Arabidopsis thaliana PER49 Peroxidase 49

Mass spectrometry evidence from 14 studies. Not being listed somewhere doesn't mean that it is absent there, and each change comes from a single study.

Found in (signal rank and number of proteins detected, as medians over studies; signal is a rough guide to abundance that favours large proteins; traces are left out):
root; #1800 of 4800 (3 studies, 1200 to 4700)
whole plant; #2400 of 7100 (2 studies, 2100 to 2700)
seedling; #2500 of 5800 (5 studies, 1400 to 3500)
shoot; #3100 of 5300 (2 studies, 2300 to 3900)

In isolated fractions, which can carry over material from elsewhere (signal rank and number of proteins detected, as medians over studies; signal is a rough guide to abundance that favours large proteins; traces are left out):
rosette, apoplast; #120 of 820 (1 study)

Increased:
lhy cca1 mutant vs wild type, both at 15 min twilight [rosettes of Arabidopsis thaliana Col-0 plants grown in 12 h light/12 h dark]: 4.7x (n=4)
90 min twilight vs 0 min twilight in wild type [rosettes of Arabidopsis thaliana Col-0 plants grown in 12 h light/12 h dark]: 5x (n=4)
snap33-1 mutant vs wild type [12-day-old Arabidopsis thaliana seedlings]: 2x (n=3)